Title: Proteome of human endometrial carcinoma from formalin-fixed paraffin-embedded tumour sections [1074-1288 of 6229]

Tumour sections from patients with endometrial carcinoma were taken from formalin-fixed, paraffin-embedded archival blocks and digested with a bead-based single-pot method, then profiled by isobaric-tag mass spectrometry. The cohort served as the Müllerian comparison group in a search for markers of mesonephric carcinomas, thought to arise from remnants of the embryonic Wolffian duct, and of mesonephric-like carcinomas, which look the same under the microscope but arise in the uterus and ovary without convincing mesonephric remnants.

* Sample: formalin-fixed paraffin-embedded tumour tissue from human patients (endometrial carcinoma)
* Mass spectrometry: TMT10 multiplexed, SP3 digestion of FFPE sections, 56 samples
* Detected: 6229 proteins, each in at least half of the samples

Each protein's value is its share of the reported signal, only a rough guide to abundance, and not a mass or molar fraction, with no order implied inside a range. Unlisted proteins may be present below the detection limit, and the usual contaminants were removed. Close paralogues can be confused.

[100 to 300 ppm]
* ABCD3 [P28288]
* ACBD3 [Q9H3P7]
* ADH1B [P00325]
* ADSS2 [P30520]
* AHSA1 [O95433]
* ALDH4A1 [P30038]
* AMPD2 [Q01433]
* AP2A2 [O94973]
* ARFGAP2 [Q8N6H7]
* ARHGEF1 [Q92888]
* ARID1A [O14497]
* ARPC2 [O15144]
* ATXN2 [Q99700]
* BPNT1 [O95861]
* BSG [P35613]
* BZW1 [Q7L1Q6]
* CAMK2D [Q13557]
* CBX3 [Q13185]
* CC2D1A [Q6P1N0]
* CCDC6 [Q16204]
* CCDC93 [Q567U6]
* CDC73 [Q6P1J9]
* CDH13 [P55290]
* CELF1 [Q92879]
* CFI [P05156]
* CHMP1B [Q7LBR1]
* CHMP4B [Q9H444]
* CIRBP [Q14011]
* CLASP1 [Q7Z460]
* CLASP2 [O75122]
* CLTB [P09497]
* CMAS [Q8NFW8]
* CORO7 [P57737]
* CRYAB [P02511]
* CSK [P41240]
* CUX1 [P39880]
* DCTN3 [O75935]
* DDX18 [Q9NVP1]
* DDX6 [P26196]
* DHX30 [Q7L2E3]
* DNAJA2 [O60884]
* DNAJC10 [Q8IXB1]
* DNAJC7 [Q99615]
* EIF2S3 [P41091]
* EIF3J [O75822]
* ENAH [Q8N8S7]
* ENSA [O43768]
* EPHX1 [P07099]
* EXOC4 [Q96A65]
* EXOSC10 [Q01780]
* FARSA [Q9Y285]
* FCGBP [Q9Y6R7]
* FEN1 [P39748]
* FHL2 [Q14192]
* FKBP15 [Q5T1M5]
* FOXK1 [P85037]
* G6PD [P11413]
* GATAD2A [Q86YP4]
* GATD3B [A0A0B4J2D5]
* GBE1 [Q04446]
* GDI1 [P31150]
* GFM1 [Q96RP9]
* GLRX3 [O76003]
* GNB2 [P62879]
* GOLGA4 [Q13439]
* GORASP2 [Q9H8Y8]
* GPHN [Q9NQX3]
* GRB2 [P62993]
* GRIPAP1 [Q4V328]
* GSTK1 [Q9Y2Q3]
* GTF2F1 [P35269]
* HDAC1 [Q13547]
* HIBCH [Q6NVY1]
* HK2 [P52789]
* HLA-DRA [P01903]
* HMGB2 [P26583]
* HMGB3 [O15347]
* HMGCL [P35914]
* HNRNPA1 [P09651]
* HNRNPH1 [P31943]
* HSDL2 [Q6YN16]
* IK [Q13123]
* ILF2 [Q12905]
* IPO5 [O00410]
* ISYNA1 [Q9NPH2]
* KDM3B [Q7LBC6]
* KIF2A [O00139]
* LAMB3 [Q13751]
* LETM1 [O95202]
* LSP1 [P33241]
* LYPLA2 [O95372]
* MAP7 [Q14244]
* MAPK1 [P28482]
* MCAM [P43121]
* MCM7 [P33993]
* MOGS [Q13724]
* MPRIP [Q6WCQ1]
* MRPL11 [Q9Y3B7]
* MYBBP1A [Q9BQG0]
* MYO1D [O94832]
* MYO9B [Q13459]
* NAA15 [Q9BXJ9]
* NCKAP1 [Q9Y2A7]
* NCOR2 [Q9Y618]
* NEK9 [Q8TD19]
* NELFA [Q9H3P2]
* NEMF [O60524]
* NEXN [Q0ZGT2]
* NIT2 [Q9NQR4]
* NPC2 [P61916]
* NPLOC4 [Q8TAT6]
* PACSIN2 [Q9UNF0]
* PALM [O75781]
* PAPSS1 [O43252]
* PARP14 [Q460N5]
* PBXIP1 [Q96AQ6]
* PCBP2 [Q15366]
* PCCB [P05166]
* PCNP [Q8WW12]
* PDHA1 [P08559]
* PDLIM4 [P50479]
* PFDN6 [O15212]
* PGLS [O95336]
* PGM3 [O95394]
* PHLDB1 [Q86UU1]
* PKP4 [Q99569]
* PLAA [Q9Y263]
* PMPCB [O75439]
* POLR2B [P30876]
* PPFIA1 [Q13136]
* PPM1A [P35813]
* PPP1R12C [Q9BZL4]
* PREP [P48147]
* PRKAA1 [Q13131]
* PRMT5 [O14744]
* PRPF31 [Q8WWY3]
* PRPF4 [O43172]
* PSMA4 [P25789]
* PSMA5 [P28066]
* PSMA7 [O14818]
* PSMB7 [Q99436]
* PSMD14 [O00487]
* PSMD4 [P55036]
* PTK2 [Q05397]
* PURA [Q00577]
* PURB [Q96QR8]
* PYCR2 [Q96C36]
* RAB2A [P61019]
* RALA [P11233]
* RANGAP1 [P46060]
* RBM15 [Q96T37]
* RBM25 [P49756]
* RNMT [O43148]
* RPL19 [P84098]
* RPL27A [P46776]
* RPL38 [P63173]
* RPLP2 [P05387]
* RPS12 [P25398]
* RPS17 [P08708]
* RPS24 [P62847]
* RPS25 [P62851]
* RPS5 [P46782]
* RRS1 [Q15050]
* SACM1L [Q9NTJ5]
* SART1 [O43290]
* SCFD1 [Q8WVM8]
* SEC23B [Q15437]
* SELENOH [Q8IZQ5]
* SERPING1 [P05155]
* SF1 [Q15637]
* SF3A3 [Q12874]
* SGTA [O43765]
* SHTN1 [A0MZ66]
* SLMAP [Q14BN4]
* SMAP [O00193]
* SMCHD1 [A6NHR9]
* SMS [P52788]
* SNRPA1 [P09661]
* SNW1 [Q13573]
* SNX12 [Q9UMY4]
* SORBS2 [O94875]
* SP100 [P23497]
* SPTBN2 [O15020]
* SQOR [Q9Y6N5]
* SRPRB [Q9Y5M8]
* SRSF11 [Q05519]
* SRSF2 [Q01130]
* SRSF4 [Q08170]
* SSBP1 [Q04837]
* STIM1 [Q13586]
* SUGT1 [Q9Y2Z0]
* SUN1 [O94901]
* TFG [Q92734]
* TGFB1I1 [O43294]
* THBS1 [P07996]
* THYN1 [Q9P016]
* TMED9 [Q9BVK6]
* TMEM43 [Q9BTV4]
* TRIM25 [Q14258]
* TRIR [Q9BQ61]
* TTN [Q8WZ42]
* TXNDC17 [Q9BRA2]
* TXNRD1 [Q16881]
* U2SURP [O15042]
* UBXN4 [Q92575]
* USP10 [Q14694]
* VPS4B [O75351]
* WASF2 [Q9Y6W5]
* WASHC2A [Q641Q2]
* WFS1 [O76024]
* XPO5 [Q9HAV4]
* XRN2 [Q9H0D6]
* YY1 [P25490]
* ZC3H4 [Q9UPT8]
* ZRANB2 [O95218]